# Strep-Tactin pull-downs of the PD-1 Y248F mutant versus empty vector in human U2OS osteosarcoma cells

PD-1 is an inhibitory immune checkpoint receptor best known on T cells, but some cancer cells also express it. Here human U2OS osteosarcoma cells overexpressed PD-1 fused to V5 and Twin-Strep tags. The PD-1 in this comparison carries a tyrosine-to-phenylalanine substitution at Y248, a site whose phosphorylation drives PD-1 signalling in immune cells. Tagged PD-1 and its binding partners were captured on Strep-Tactin beads and compared with pull-downs from cells carrying an empty vector.

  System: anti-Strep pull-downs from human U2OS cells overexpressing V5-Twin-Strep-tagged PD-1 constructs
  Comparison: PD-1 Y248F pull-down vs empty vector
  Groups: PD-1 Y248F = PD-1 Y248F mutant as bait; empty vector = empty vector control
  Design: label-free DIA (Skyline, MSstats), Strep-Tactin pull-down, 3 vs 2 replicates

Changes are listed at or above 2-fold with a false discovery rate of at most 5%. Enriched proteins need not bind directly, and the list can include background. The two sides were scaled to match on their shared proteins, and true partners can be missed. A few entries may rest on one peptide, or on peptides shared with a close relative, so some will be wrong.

Of 165 proteins tested, 2 were enriched.

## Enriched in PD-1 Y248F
CSE1L: 160x, q=0.04; LGALS1: 16x, q=0.04.

Exportin-2 (CSE1L), the nuclear export receptor that recycles importin-alpha, and galectin-1, a secreted beta-galactoside-binding lectin that can bind glycosylated surface proteins, were enriched over the empty-vector background. The very large fold for exportin-2 means it was barely detected in the control pull-downs rather than reflecting a precise ratio. These are candidate associations from an overexpressed tagged bait and need independent confirmation.